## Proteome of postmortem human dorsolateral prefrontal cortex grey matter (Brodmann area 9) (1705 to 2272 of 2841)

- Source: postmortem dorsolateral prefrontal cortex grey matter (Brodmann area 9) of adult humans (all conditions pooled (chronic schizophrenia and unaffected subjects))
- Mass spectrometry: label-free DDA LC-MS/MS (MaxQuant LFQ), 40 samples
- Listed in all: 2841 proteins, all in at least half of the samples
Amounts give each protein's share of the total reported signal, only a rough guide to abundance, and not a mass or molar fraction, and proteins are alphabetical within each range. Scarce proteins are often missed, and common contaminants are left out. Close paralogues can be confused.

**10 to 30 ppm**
- ATP-binding cassette sub-family E member 1 (ABCE1)
- Lysophosphatidylserine lipase ABHD12 (ABHD12)
- Abl interactor 2 (ABI2)
- BRISC complex subunit Abraxas 2 (ABRAXAS2)
- Isobutyryl-CoA dehydrogenase, mitochondrial (ACAD8)
- Complex I assembly factor ACAD9, mitochondrial (ACAD9)
- Short-chain specific acyl-CoA dehydrogenase, mitochondrial (ACADS)
- Apoptotic chromatin condensation inducer in the nucleus (ACIN1)
- Peroxisomal acyl-coenzyme A oxidase 1 (ACOX1)
- Long-chain-fatty-acid--CoA ligase 6 (ACSL6)
- Acetyl-coenzyme A synthetase 2-like, mitochondrial (ACSS1)
- Aminoacylase-1 (ACY1)
- Disintegrin and metalloproteinase domain-containing protein 11 (ADAM11)
- Disintegrin and metalloproteinase domain-containing protein 23 (ADAM23)
- Adhesion G protein-coupled receptor L1 (ADGRL1)
- Adipose-secreted signaling protein (ADISSP)
- 2-aminoethanethiol dioxygenase (ADO)
- Adenylosuccinate lyase (ADSL)
- Afadin (AFDN)
- Mitochondrial inner membrane m-AAA protease component AFG3L2 (AFG3L2)
- Arf-GAP with GTPase, ANK repeat and PH domain-containing protein 3 (AGAP3)
- Agrin (AGRN)
- Angiotensinogen (AGT)
- Allograft inflammatory factor 1-like (AIF1L)
- AH receptor-interacting protein (AIP)
- Aldo-keto reductase family 1 member C1 (AKR1C1)
- RAC-gamma serine/threonine-protein kinase (AKT3)
- Aldehyde dehydrogenase X, mitochondrial (ALDH1B1)
- THO complex subunit 4 (ALYREF)
- ANK2
- Rabankyrin-5 (ANKFY1)
- Ankyrin repeat and MYND domain-containing protein 2 (ANKMY2)
- Acidic leucine-rich nuclear phosphoprotein 32 family member B (ANP32B)
- AP-3 complex subunit sigma-1 (AP3S1)
- Apoptosis inhibitor 5 (API5)
- Apolipoprotein B-100 (APOB)
- Apolipoprotein L2 (APOL2)
- Adenine phosphoribosyltransferase (APRT)
- Brefeldin A-inhibited guanine nucleotide-exchange protein 2 (ARFGEF2)
- Rho GTPase-activating protein 35 (ARHGAP35)
- Rho GTPase-activating protein 44 (ARHGAP44)
- Rho guanine nucleotide exchange factor 12 (ARHGEF12)
- Rho guanine nucleotide exchange factor 2 (ARHGEF2)
- ADP-ribosylation factor-like protein 15 (ARL15)
- ADP-ribosylation factor-like protein 8A (ARL8A)
- Arsenite methyltransferase (AS3MT)
- Argininosuccinate lyase (ASL)
- Probable bifunctional dTTP/UTP pyrophosphatase/methyltransferase protein (ASMTL)
- Astrotactin-1 (ASTN1)
- V-type proton ATPase subunit S1 (ATP6AP1)
- V-type proton ATPase subunit F (ATP6V1F)
- ATP synthase mitochondrial F1 complex assembly factor 1 (ATPAF1)
- Ataxin-2 (ATXN2)
- Ataxin-2-like protein (ATXN2L)
- Late secretory pathway protein AVL9 homolog (AVL9)
- BAG family molecular chaperone regulator 5 (BAG5)
- Large proline-rich protein BAG6 (BAG6)
- Basal cell adhesion molecule (BCAM)
- Branched-chain-amino-acid aminotransferase, cytosolic (BCAT1)
- 2-oxoisovalerate dehydrogenase subunit alpha, mitochondrial (BCKDHA)
- 2-oxoisovalerate dehydrogenase subunit beta, mitochondrial (BCKDHB)
- BolA-like protein 3 (BOLA3)
- Bisphosphoglycerate mutase (BPGM)
- Transcription factor BTF3 (BTF3)
- Mitotic checkpoint protein BUB3 (BUB3)
- eIF5-mimic protein 2 (BZW1)
- C2 calcium-dependent domain-containing protein 4C (C2CD4C)
- C4b-binding protein alpha chain (C4BPA)
- Voltage-dependent calcium channel subunit alpha-2/delta-2 (CACNA2D2)
- Voltage-dependent calcium channel subunit alpha-2/delta-3 (CACNA2D3)
- Calcium-dependent secretion activator 2 (CADPS2)
- Calcium/calmodulin-dependent protein kinase type 1D (CAMK1D)
- Calcium/calmodulin-dependent protein kinase type IV (CAMK4)
- Calcium/calmodulin-dependent protein kinase kinase 1 (CAMKK1)
- Calcium/calmodulin-dependent protein kinase kinase 2 (CAMKK2)
- Calmodulin-regulated spectrin-associated protein 3 (CAMSAP3)
- Calcyphosin (CAPS)
- Capping protein, Arp2/3 and myosin-I linker protein 2 (CARMIL2)
- Cocaine- and amphetamine-regulated transcript protein (CARTPT)
- Caveolae-associated protein 2 (CAVIN2)
- Carbonyl reductase [NADPH] 3 (CBR3)
- 3-oxoacyl-[acyl-carrier-protein] reductase (CBR4)
- Chromobox protein homolog 1 (CBX1)
- Chromobox protein homolog 3 (CBX3)
- PAT complex subunit CCDC47 (CCDC47)
- Coiled-coil domain-containing protein 92 (CCDC92)
- Copper chaperone for superoxide dismutase (CCS)
- CD44 antigen (CD44)
- Serine/threonine-protein kinase MRCK alpha (CDC42BPA)
- Cdc42 effector protein 4 (CDC42EP4)
- Centrosomal protein of 170 kDa protein B (CEP170B)
- Liver carboxylesterase 1 (CES1)
- Complement factor B (CFB)
- MICOS complex subunit MIC25 (CHCHD6)
- Rab proteins geranylgeranyltransferase component A 1 (CHM)
- Charged multivesicular body protein 2a (CHMP2A)
- Charged multivesicular body protein 3 (CHMP3)
- Anamorsin (CIAPIN1)
- CDGSH iron-sulfur domain-containing protein 2 (CISD2)
- Citron Rho-interacting kinase (CIT)
- Cytoskeleton-associated protein 4 (CKAP4)
- Citramalyl-CoA lyase, mitochondrial (CLYBL)
- COX assembly mitochondrial protein homolog (CMC1)
- Cx9C motif-containing protein 4 (CMC4)
- Cardiomyopathy-associated protein 5 (CMYA5)
- CNK3/IPCEF1 fusion protein (CNK3/IPCEF1/IPCEF1)
- Canopy FGF signaling regulator 2 (CNPY2)
- Protein canopy homolog 3 (CNPY3)
- Contactin-associated protein 1 (CNTNAP1)
- Cytochrome c oxidase assembly factor 7 (COA7)
- Collagen alpha-2(VI) chain (COL6A2)
- Coatomer subunit alpha (COPA)
- Coatomer subunit beta (COPB1)
- Coatomer subunit epsilon (COPE)
- COP9 signalosome complex subunit 8 (COPS8)
- Ubiquinone biosynthesis O-methyltransferase, mitochondrial (COQ3)
- Ubiquinone biosynthesis protein COQ9, mitochondrial (COQ9)
- Coronin-2B (CORO2B)
- Cytochrome c oxidase copper chaperone (COX17)
- Copine-4 (CPNE4)
- Copine-5 (CPNE5)
- Serine/threonine-protein phosphatase CPPED1 (CPPED1)
- Cleavage and polyadenylation specificity factor subunit 6 (CPSF6)
- Carnitine O-palmitoyltransferase 2, mitochondrial (CPT2)
- C-reactive protein (CRP)
- Exportin-2 (CSE1L)
- Casein kinase II subunit alpha' (CSNK2A2)
- Cysteine and glycine-rich protein 2 (CSRP2)
- Cystatin-C (CST3)
- Procathepsin L (CTSL)
- Protein CutA (CUTA)
- Spliceosome-associated protein CWC15 homolog (CWC15)
- Coxsackievirus and adenovirus receptor (CXADR)
- Cytochrome b5 type B (CYB5B)
- NADH-cytochrome b5 reductase 1 (CYB5R1)
- NADH-cytochrome b5 reductase 2 (CYB5R2)
- Cytoplasmic FMR1-interacting protein 1 (CYFIP1)
- Death-associated protein 1 (DAP)
- DAZ-associated protein 1 (DAZAP1)
- Dynactin subunit 5 (DCTN5)
- ATP-dependent RNA helicase DDX19A (DDX19A/DDX19B)
- Protein DEK (DEK)
- DNA fragmentation factor subunit alpha (DFFA)
- Diacylglycerol kinase beta (DGKB)
- Dehydrogenase/reductase SDR family member 7 (DHRS7)
- ATP-dependent RNA helicase DHX15 (DHX15)
- GTP-binding protein Di-Ras2 (DIRAS2)
- Dystrophin (DMD)
- DnaJ homolog subfamily B member 11 (DNAJB11)
- DnaJ homolog subfamily B member 2 (DNAJB2)
- DnaJ homolog subfamily B member 6 (DNAJB6)
- DnaJ homolog subfamily C member 5 (DNAJC5)
- DnaJ homolog subfamily C member 7 (DNAJC7)
- Aspartyl aminopeptidase (DNPEP)
- Dystrobrevin alpha (DTNA/DTNB)
- Enoyl-CoA delta isomerase 1, mitochondrial (ECI1)
- 116 kDa U5 small nuclear ribonucleoprotein component (EFTUD2)
- Egl nine homolog 1 (EGLN1)
- EH domain-containing protein 2 (EHD2)
- Eukaryotic translation initiation factor 1A, X-chromosomal (EIF1AX/EIF1AY)
- Eukaryotic translation initiation factor 3 subunit D (EIF3D)
- Eukaryotic translation initiation factor 3 subunit K (EIF3K)
- Eukaryotic translation initiation factor 3 subunit L (EIF3L)
- Eukaryotic initiation factor 4A-I (EIF4A1)
- Eukaryotic initiation factor 4A-III (EIF4A3)
- Eukaryotic translation initiation factor 4 gamma 3 (EIF4G3)
- Eukaryotic translation initiation factor 5B (EIF5B)
- ELAV-like protein 1 (ELAVL1)
- Engulfment and cell motility protein 1 (ELMO1)
- Bis(5'-adenosyl)-triphosphatase ENPP4 (ENPP4)
- Ephrin type-A receptor 4 (EPHA4)
- Bifunctional epoxide hydrolase 2 (EPHX2)
- Epsin-2 (EPN2)
- Epidermal growth factor receptor substrate 15 (EPS15)
- Endoplasmic reticulum-Golgi intermediate compartment protein 1 (ERGIC1)
- Extended synaptotagmin-1 (ESYT1)
- Extended synaptotagmin-2 (ESYT2)
- Eukaryotic peptide chain release factor subunit 1 (ETF1)
- Electron transfer flavoprotein-ubiquinone oxidoreductase, mitochondrial (ETFDH)
- Ena/VASP-like protein (EVL)
- Exocyst complex component 1 (EXOC1)
- Exocyst complex component 2 (EXOC2)
- Exocyst complex component 3 (EXOC3)
- Exocyst complex component 4 (EXOC4)
- Exocyst complex component 7 (EXOC7)
- Tissue factor (F3)
- FAS-associated factor 2 (FAF2)
- Protein FAM107B (FAM107B)
- Protein FAM162A (FAM162A)
- Protein FAM3C (FAM3C)
- Protein FAM98A (FAM98A)
- FERM, ARHGEF and pleckstrin domain-containing protein 1 (FARP1)
- Fibulin-1 (FBLN1)
- F-box/LRR-repeat protein 16 (FBXL16)
- IgGFc-binding protein (FCGBP)
- Bis(5'-adenosyl)-triphosphatase (FHIT)
- Peptidyl-prolyl cis-trans isomerase FKBP1B (FKBP1B)
- Peptidyl-prolyl cis-trans isomerase FKBP5 (FKBP5)
- Formin-2 (FMN2)
- Alpha-ketoglutarate-dependent dioxygenase FTO (FTO)
- FUN14 domain-containing protein 2 (FUNDC2)
- Gamma-aminobutyric acid type B receptor subunit 2 (GABBR2)
- Guanidinoacetate N-methyltransferase (GAMT)
- Glutaryl-CoA dehydrogenase, mitochondrial (GCDH)
- Ganglioside-induced differentiation-associated protein 1-like 1 (GDAP1L1)
- Gamma-glutamyl hydrolase (GGH)
- Golgi apparatus protein 1 (GLG1)
- Golgi-associated plant pathogenesis-related protein 1 (GLIPR2)
- Ganglioside GM2 activator (GM2A)
- GMP reductase 1 (GMPR)
- Guanine nucleotide-binding protein subunit alpha-11 (GNA11)
- Glypican-1 (GPC1)
- Guanylate cyclase soluble subunit beta-1 (GUCY1B1)
- Guanylate kinase (GUK1)
- Intracellular hyaluronan-binding protein 4 (HABP4)
- Hemoglobin subunit gamma-1 (HBG1)
- HBS1-like protein (HBS1L)
- Host cell factor 1 (HCFC1)
- Guanosine-3',5'-bis(diphosphate) 3'-pyrophosphohydrolase MESH1 (HDDC3)
- Hepatoma-derived growth factor-related protein 2 (HDGFL2)
- Haloacid dehalogenase-like hydrolase domain-containing protein 3 (HDHD3)
- Probable E3 ubiquitin-protein ligase HECTD4 (HECTD4)
- Beta-hexosaminidase subunit beta (HEXB)
- HIG1 domain family member 1A, mitochondrial (HIGD1A)
- Hydroxymethylglutaryl-CoA synthase, cytoplasmic (HMGCS1)
- Non-histone chromosomal protein HMG-14 (HMGN1)
- High mobility group nucleosome-binding domain-containing protein 5 (HMGN5)
- Very-long-chain 3-oxoacyl-CoA reductase (HSD17B12)
- Heat shock 70 kDa protein 13 (HSPA13)
- Huntingtin (HTT)
- Immunoglobulin-binding protein 1 (IGBP1)
- Immunoglobulin heavy constant gamma 4 (IGHG4)
- Immunoglobulin heavy variable 3-30-5 (IGHV3-30-5/IGHV3-30-3/IGHV3-33/…)
- Scaffold protein ILK (ILK)
- Inosine-5'-monophosphate dehydrogenase 2 (IMPDH2)
- Inositol polyphosphate-4-phosphatase type I A (INPP4A)
- Ras GTPase-activating-like protein IQGAP1 (IQGAP1)
- Immunity-related GTPase family Q protein (IRGQ)
- Isochorismatase domain-containing protein 1 (ISOC1)
- Isochorismatase domain-containing protein 2 (ISOC2)
- Inter-alpha-trypsin inhibitor heavy chain H4 (ITIH4)
- Inositol-tetrakisphosphate 1-kinase (ITPK1)
- Junctional adhesion molecule B (JAM2)
- Katanin p80 WD40 repeat-containing subunit B1 (KATNB1)
- BTB/POZ domain-containing protein KCTD12 (KCTD12)
- Uncharacterized protein KIAA1671 (KIAA1671)
- Kinesin-like protein KIF3B (KIF3B)
- Kinesin heavy chain isoform 5A (KIF5A)
- Kinesin light chain 2 (KLC2)
- Importin subunit alpha-3 (KPNA4)
- Laminin subunit gamma-1 (LAMC1)
- Galectin-3 (LGALS3)
- Galectin-3-binding protein (LGALS3BP)
- LIM and senescent cell antigen-like-containing domain protein 1 (LIMS1)
- Protein lin-7 homolog A (LIN7A)
- Leucine-rich repeat and immunoglobulin-like domain-containing nogo receptor-interacting protein 1 (LINGO1)
- Leucine-rich repeat flightless-interacting protein 1 (LRRFIP1)
- Leucine-rich repeat flightless-interacting protein 2 (LRRFIP2)
- U6 snRNA-associated Sm-like protein LSm2 (LSM2)
- U6 snRNA-associated Sm-like protein LSm4 (LSM4)
- U6 snRNA-associated Sm-like protein LSm6 (LSM6)
- U6 snRNA-associated Sm-like protein LSm7 (LSM7)
- Leucine zipper protein 1 (LUZP1)
- Acyl-protein thioesterase 1 (LYPLA1)
- Acyl-protein thioesterase 2 (LYPLA2)
- Lysophospholipase-like protein 1 (LYPLAL1)
- LYR motif-containing protein 4 (LYRM4)
- Complex III assembly factor LYRM7 (LYRM7)
- MAP kinase-activating death domain protein (MADD)
- Membrane-associated guanylate kinase, WW and PDZ domain-containing protein 1 (MAGI1)
- Membrane-associated guanylate kinase, WW and PDZ domain-containing protein 2 (MAGI2)
- Membrane-associated guanylate kinase, WW and PDZ domain-containing protein 3 (MAGI3)
- Microtubule-associated protein 1S (MAP1S)
- Dual specificity mitogen-activated protein kinase kinase 2 (MAP2K2)
- Ensconsin (MAP7)
- C-Jun-amino-terminal kinase-interacting protein 3 (MAPK8IP3)
- Serine/threonine-protein kinase MARK1 (MARK1)
- MAP/microtubule affinity-regulating kinase 3 (MARK3)
- Methionine--tRNA ligase, cytoplasmic (MARS1)
- Muscleblind-like protein 2 (MBNL2)
- Multiple epidermal growth factor-like domains protein 9 (MEGF9)
- Uroporphyrinogen-III synthase (Mgu)
- MICOS complex subunit MIC13 (MICOS13)
- Corrinoid adenosyltransferase MMAB (MMAB)
- 55 kDa erythrocyte membrane protein (MPP1)
- 3-mercaptopyruvate sulfurtransferase (MPST)
- Ras-related protein M-Ras (MRAS)
- Large ribosomal subunit protein bL12m (MRPL12)
- Ribosome-recycling factor, mitochondrial (MRRF)
- Mitochondrial peptide methionine sulfoxide reductase (MSRA)
- Phosphatidylinositol-3-phosphate phosphatase MTMR1 (MTMR1)
- Phosphatidylinositol-3,5-bisphosphate 3-phosphatase MTMR2 (MTMR2)
- Maturin (MTURN)
- Metaxin-2 (MTX2)
- Diphosphomevalonate decarboxylase (MVD)
- Myelin expression factor 2 (MYEF2)
- Myosin-14 (MYH14)
- N-alpha-acetyltransferase 10 (NAA10)
- N-alpha-acetyltransferase 15, NatA auxiliary subunit (NAA15)
- Neurobeachin (NBEA)
- NADH dehydrogenase [ubiquinone] 1 alpha subcomplex subunit 6 (NDUFA6)
- NADH dehydrogenase [ubiquinone] 1 alpha subcomplex subunit 9, mitochondrial (NDUFA9)
- NADH dehydrogenase [ubiquinone] 1 alpha subcomplex assembly factor 2 (NDUFAF2)
- NADH dehydrogenase [ubiquinone] 1 alpha subcomplex assembly factor 4 (NDUFAF4)
- Nectin-1 (NECTIN1)
- Protein kinase C-binding protein NELL2 (NELL2)
- Neudesin (NENF)
- Neogenin (NEO1)
- Na(+)/H(+) exchange regulatory cofactor NHE-RF2 (NHERF2)
- NHL repeat-containing protein 2 (NHLRC2)
- Nischarin (NISCH)
- Neurolysin, mitochondrial (NLN)
- RNA-binding protein Nova-2 (NOVA2)
- Neuronal pentraxin receptor (NPTXR)
- NAD(P)H dehydrogenase [quinone] 1 (NQO1)
- GTPase NRas (NRAS)
- Neurexin-1 (NRXN1)
- Cytosolic purine 5'-nucleotidase (NT5C2)
- 5'-nucleotidase domain-containing protein 1 (NT5DC1)
- 5'-nucleotidase (NT5E)
- BDNF/NT-3 growth factors receptor (NTRK2)
- Nucleobindin-2 (NUCB2)
- NudC domain-containing protein 2 (NUDCD2)
- Bis(5'-nucleosyl)-tetraphosphatase [asymmetrical] (NUDT2)
- Diphosphoinositol polyphosphate phosphohydrolase 1 (NUDT3)
- ADP-ribose pyrophosphatase, mitochondrial (NUDT9)
- FMR1-interacting protein NUFIP2 (NUFIP2)
- Numb-like protein (NUMBL)
- Inositol polyphosphate 5-phosphatase OCRL (OCRL)
- Mimecan (OGN)
- UDP-N-acetylglucosamine--peptide N-acetylglucosaminyltransferase 110 kDa subunit (OGT)
- Oxysterol-binding protein 1 (OSBP)
- Oxysterol-binding protein-related protein 8 (OSBPL8)
- Serine/threonine-protein kinase OSR1 (OXSR1)
- Polyadenylate-binding protein 4 (PABPC4)
- Polyadenylate-binding protein 2 (PABPN1)
- PALM2-AKAP2 fusion protein (PALM2AKAP2)
- Peptidyl-glycine alpha-amidating monooxygenase (PAM)
- 4'-phosphopantetheine phosphatase (PANK4)
- Protein PBDC1 (PBDC1)
- Pterin-4-alpha-carbinolamine dehydratase (PCBD1)
- Protocadherin-9 (PCDH9)
- Neuroendocrine convertase 1 (PCSK1)
- Dual specificity calcium/calmodulin-dependent 3',5'-cyclic nucleotide phosphodiesterase 1B (PDE1B)
- [Pyruvate dehydrogenase (acetyl-transferring)] kinase isozyme 3, mitochondrial (PDK3)
- [Pyruvate dehydrogenase [acetyl-transferring]]-phosphatase 1, mitochondrial (PDP1)
- 3-phosphoinositide-dependent protein kinase 1 (PDPK1/PDPK2P)
- Peroxisomal membrane protein PEX14 (PEX14)
- PEX5-related protein (PEX5L)
- Phosphoribosylformylglycinamidine synthase (PFAS)
- Pirin (PIR)
- Cytoplasmic phosphatidylinositol transfer protein 1 (PITPNC1)
- Inactive phospholipase C-like protein 1 (PLCL1)
- Pleckstrin homology domain-containing family A member 1 (PLEKHA1)
- Plasminogen (PLG)
- Mitochondrial-processing peptidase subunit beta (PMPCB)
- Serum paraoxonase/arylesterase 2 (PON2)
- Amidophosphoribosyltransferase (PPAT)
- Liprin-alpha-2 (PPFIA2)
- Peptidyl-prolyl cis-trans isomerase H (PPIH)
- Peptidyl-prolyl cis-trans isomerase-like 1 (PPIL1)
- Peptidyl-prolyl cis-trans isomerase-like 3 (PPIL3)
- Protein phosphatase 1B (PPM1B)
- Protein phosphatase 1E (PPM1E)
- Protein phosphatase 1G (PPM1G)
- Serine/threonine-protein phosphatase PP1-alpha catalytic subunit (PPP1CA)
- Neurabin-1 (PPP1R9A)
- Neurabin-2 (PPP1R9B)
- Serine/threonine-protein phosphatase 2A 56 kDa regulatory subunit gamma isoform (PPP2R5C)
- Serine/threonine-protein phosphatase 6 catalytic subunit (PPP6C)
- Protein phosphatase 6 regulatory subunit 2 (PPP6R2)
- Lysosomal Pro-X carboxypeptidase (PRCP)
- Prolargin (PRELP)
- cAMP-dependent protein kinase catalytic subunit beta (PRKACB)
- cAMP-dependent protein kinase type I-beta regulatory subunit (PRKAR1B)
- Protein arginine N-methyltransferase 1 (PRMT1)
- Ribose-phosphate pyrophosphokinase 2 (PRPS2)
- Proline-rich protein 36 (PRR36)
- Protein PRRC2C (PRRC2C)
- Proteasome subunit beta type-5 (PSMB5)
- 26S proteasome non-ATPase regulatory subunit 10 (PSMD10)
- 26S proteasome non-ATPase regulatory subunit 14 (PSMD14)
- Proteasome activator complex subunit 2 (PSME2)
- PSME3-interacting protein (PSME3IP1)
- Polypyrimidine tract-binding protein 1 (PTBP1)
- Polypyrimidine tract-binding protein 2 (PTBP2)
- Pleiotrophin (PTN)
- Receptor-type tyrosine-protein phosphatase delta (PTPRD)
- Pseudouridine-5'-phosphatase (PUDP)
- Poly(U)-binding-splicing factor PUF60 (PUF60)
- Transcriptional regulator protein Pur-beta (PURB)
- Partner of Y14 and mago (PYM1)
- Ras-related protein Rab-27B (RAB27B)
- Ras-related protein Rab-3B (RAB3B)
- Ras-related protein Rab-4A (RAB4A)
- Ras-related protein Rab-8A (RAB8A)
- Rab GTPase-activating protein 1-like, isoform 10 (RABGAP1L)
- Geranylgeranyl transferase type-2 subunit alpha (RABGGTA)
- Rab-like protein 6 (RABL6)
- mRNA export factor RAE1 (RAE1)
- Ras-related protein Ral-B (RALB)
- RalA-binding protein 1 (RALBP1)
- RNA-binding protein Raly (RALY)
- Ran-binding protein 3 (RANBP3)
- Ras-related protein Rap-2b (RAP2B)
- RNA-binding protein 8A (RBM8A)
- Receptor expression-enhancing protein 2 (REEP2)
- RAB11-binding protein RELCH (RELCH)
- Raftlin (RFTN1)
- Rho-related GTP-binding protein RhoC (RHOC)
- Rho-related GTP-binding protein RhoG (RHOG)
- Regulating synaptic membrane exocytosis protein 1 (RIMS1)
- Regulator of microtubule dynamics protein 3 (RMDN3)
- mRNA cap guanine-N(7) methyltransferase (RNMT)
- Aminopeptidase B (RNPEP)
- Protein rogdi homolog (ROGDI)
- Replication protein A 70 kDa DNA-binding subunit (RPA1)
- Replication protein A 32 kDa subunit (RPA2)
- Replication protein A 14 kDa subunit (RPA3)
- Large ribosomal subunit protein eL14 (RPL14)
- Large ribosomal subunit protein eL15 (RPL15)
- Large ribosomal subunit protein eL20 (RPL18A)
- Large ribosomal subunit protein uL14 (RPL23)
- Large ribosomal subunit protein eL28 (RPL28)
- Large ribosomal subunit protein eL29 (RPL29)
- Large ribosomal subunit protein eL30 (RPL30)
- Large ribosomal subunit protein eL33 (RPL35A)
- Large ribosomal subunit protein eL36 (RPL36)
- Large ribosomal subunit protein uL6 (RPL9)
- Small ribosomal subunit protein uS15 (RPS13)
- Small ribosomal subunit protein uS19 (RPS15)
- Small ribosomal subunit protein uS8 (RPS15A)
- Small ribosomal subunit protein uS9 (RPS16)
- Small ribosomal subunit protein uS12 (RPS23)
- Small ribosomal subunit protein eS24 (RPS24)
- Small ribosomal subunit protein eS27 (RPS27)
- Small ribosomal subunit protein uS4 (RPS9)
- Small ribosomal subunit protein uS2 (RPSA)
- RuvB-like 2 (RUVBL2)
- Protein S100-A16 (S100A16)
- Serum amyloid A-4 protein (SAA4)
- Phosphatidylinositol-3-phosphatase SAC1 (SACM1L)
- SUMO-activating enzyme subunit 1 (SAE1)
- SAP domain-containing ribonucleoprotein (SARNP)
- Spliceosome associated factor 3, U4/U6 recycling protein (SART3)
- Myotubularin-related protein 5 (SBF1)
- Sec1 family domain-containing protein 1 (SCFD1)
- Selenocysteine lyase (SCLY)
- Secernin-3 (SCRN3)
- N-terminal kinase-like protein (SCYL1)
- Protein transport protein Sec23A (SEC23A)
- SEC23-interacting protein (SEC23IP)
- Protein transport protein Sec24C (SEC24C)
- Selenoprotein F (SELENOF)
- Semaphorin-7A (SEMA7A)
- Septin-10 (SEPTIN10)
- Antithrombin-III (SERPINC1)
- Pigment epithelium-derived factor (SERPINF1)
- Plasma protease C1 inhibitor (SERPING1)
- Neuroserpin (SERPINI1)
- Actin-histidine N-methyltransferase (SETD3)
- Histone-lysine N-methyltransferase SETD7 (SETD7)
- Splicing factor 3A subunit 1 (SF3A1)
- Splicing factor 3A subunit 3 (SF3A3)
- Splicing factor 3B subunit 3 (SF3B3)
- Endophilin-B1 (SH3GLB1)
- SH3 domain-containing kinase-binding protein 1 (SH3KBP1)
- SHC-transforming protein 3 (SHC3)
- Serine hydroxymethyltransferase, mitochondrial (SHMT2)
- Solute carrier family 2, facilitated glucose transporter member 1 (SLC2A1)
- Solute carrier family 2, facilitated glucose transporter member 3 (SLC2A3)
- Vesicular inhibitory amino acid transporter (SLC32A1)
- Sodium- and chloride-dependent GABA transporter 1 (SLC6A1)
- Sodium- and chloride-dependent GABA transporter 3 (SLC6A11)
- Solute carrier family 7 member 14 (SLC7A14)
- Sodium/hydrogen exchanger 1 (SLC9A1)
- SWI/SNF complex subunit SMARCC2 (SMARCC2)
- U1 small nuclear ribonucleoprotein 70 kDa (SNRNP70)
- U1 small nuclear ribonucleoprotein A (SNRPA)
- U2 small nuclear ribonucleoprotein B'' (SNRPB2)
- Spartin (SPART)
- Osteopontin (SPP1)
- Spectrin alpha chain, erythrocytic 1 (SPTA1)
- Sequestosome-1 (SQSTM1)
- SLIT-ROBO Rho GTPase-activating protein 2 (SRGAP2/SRGAP2B)
- Signal recognition particle 19 kDa protein (SRP19)
- Signal recognition particle subunit SRP54 (SRP54)
- Signal recognition particle subunit SRP68 (SRP68)
- Signal recognition particle subunit SRP72 (SRP72)
- Serrate RNA effector molecule homolog (SRRT)
- Serine/arginine-rich splicing factor 4 (SRSF4)
- Serine/arginine-rich splicing factor 5 (SRSF5)
- Signal transducer and activator of transcription 1-alpha/beta (STAT1)
- Serine/threonine-protein kinase 24 (STK24)
- STE20/SPS1-related proline-alanine-rich protein kinase (STK39)
- Stomatin (STOM)
- Stomatin-like protein 2, mitochondrial (STOML2)
- Striatin (STRN)
- Syntaxin-6 (STX6)
- Syntaxin-binding protein 3 (STXBP3)
- Syntaxin-binding protein 5-like (STXBP5L)
- Syntaxin-binding protein 6 (STXBP6)
- Small ubiquitin-related modifier 1 (SUMO1)
- Ras/Rap GTPase-activating protein SynGAP (SYNGAP1)
- Synaptotagmin-2 (SYT2)
- Synaptotagmin-7 (SYT7)
- TAR DNA-binding protein 43 (TARDBP)
- Deoxyribonuclease TATDN1 (TATDN1)
- TBC1 domain family member 10B (TBC1D10B)
- TBC1 domain family member 13 (TBC1D13)
- Tubulin-specific chaperone E (TBCE)
- Transcription elongation factor A protein 1 (TCEA1)
- Transcription elongation regulator 1 (TCERG1)
- Very-long-chain enoyl-CoA reductase (TECR)
- Protein THEMIS (THEMIS)
- Thyroid hormone receptor-associated protein 3 (THRAP3)
- Thymocyte nuclear protein 1 (THYN1)
- Fructose-2,6-bisphosphatase TIGAR (TIGAR)
- Mitochondrial import inner membrane translocase subunit Tim9 (TIMM9)
- Tight junction protein 1 (TJP1)
- Tight junction protein 2 (TJP2)
- Translation machinery-associated protein 7B (TMA7B/TMA7)
- Trimethyllysine dioxygenase, mitochondrial (TMLHE)
- Protein disulfide-isomerase TMX3 (TMX3)
- 182 kDa tankyrase-1-binding protein (TNKS1BP1)
- Transportin-1 (TNPO1)
- Transportin-2 (TNPO2)
- Tensin-1 (TNS1)
- Mitochondrial import receptor subunit TOM20 homolog (TOMM20)
- TP53-binding protein 1 (TP53BP1)
- Tumor protein D53 (TPD52L1)
- Tumor protein p63-regulated gene 1-like protein (TPRG1L)
- Trafficking protein particle complex subunit 6B (TRAPPC6B)
- E3 ubiquitin-protein ligase TRIM9 (TRIM9)
- TSC22 domain family protein 1 (TSC22D1)
- Translin-associated protein X (TSNAX)
- Tetratricopeptide repeat protein 9A (TTC9)
- Tubulin alpha-3D chain (TUBA3D/TUBA3C/TUBA3E)
- Twinfilin-1 (TWF1)
- SUMO-activating enzyme subunit 2 (UBA2)
- Ubiquitin-conjugating enzyme E2 D4 (UBE2D4)
- Ubiquitin-conjugating enzyme E2 H (UBE2H)
- Ubiquitin-conjugating enzyme E2 Z (UBE2Z)
- Ubiquitin-protein ligase E3A (UBE3A)
- Ubiquitin domain-containing protein UBFD1 (UBFD1)
- E3 ubiquitin-protein ligase UBR4 (UBR4)
- UBX domain-containing protein 4 (UBXN4)
- Ubiquitin carboxyl-terminal hydrolase isozyme L3 (UCHL3)
- Regulator of nonsense transcripts 1 (UPF1)
- Cytochrome b-c1 complex subunit 8 (UQCRQ)
- Ubiquitin carboxyl-terminal hydrolase 47 (USP47)
- Protein VAC14 homolog (VAC14)
- Neurosecretory protein VGF (VGF)
- Intermembrane lipid transfer protein VPS13A (VPS13A)
- Vacuolar protein sorting-associated protein 28 homolog (VPS28)
- Vacuolar protein sorting-associated protein 4B (VPS4B)
- von Willebrand factor (VWF)
- WD repeat and FYVE domain-containing protein 1 (WDFY1)
- WD repeat-containing protein 17 (WDR17)
- WD repeat-containing protein 37 (WDR37)
- Serine/threonine-protein kinase WNK2 (WNK2)
- Exportin-1 (XPO1)
- Exportin-7 (XPO7)
- Y-box-binding protein 1 (YBX1/YBX3)
- Synaptobrevin homolog YKT6 (YKT6)
- Zinc finger RNA-binding protein (ZFR)
- Zinc finger FYVE domain-containing protein 21 (ZFYVE21)
- BUB3-interacting and GLEBS motif-containing protein ZNF207 (ZNF207)